## PADG_05798 – SsDNA binding protein in Paracoccidioides brasiliensis

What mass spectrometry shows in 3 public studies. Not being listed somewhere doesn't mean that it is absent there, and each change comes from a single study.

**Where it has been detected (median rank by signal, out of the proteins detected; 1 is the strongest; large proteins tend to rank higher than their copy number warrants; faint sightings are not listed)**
• cultured cells — rank 40 of 1000 (2 studies, 14 to 67)
• yeast cells — rank 46 of 1200 (1 study)

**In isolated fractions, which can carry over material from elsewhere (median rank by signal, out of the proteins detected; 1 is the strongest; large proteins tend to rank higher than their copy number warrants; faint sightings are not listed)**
• cultured cells, extracellular vesicles — rank 95 of 660 (1 study)